ACOT13 – Thioesterase domain-containing protein in Felis catus

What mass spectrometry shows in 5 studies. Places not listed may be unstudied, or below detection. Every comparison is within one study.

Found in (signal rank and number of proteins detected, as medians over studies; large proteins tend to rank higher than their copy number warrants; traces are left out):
oocytes — #89 of 3200 (1 study)
heart — #220 of 530 (1 study)
brain — #360 of 1300 (1 study)
renal cortex — #520 of 2600 (1 study)
renal medulla — #600 of 2400 (1 study)
skeletal muscle — #1100 of 2100 (1 study)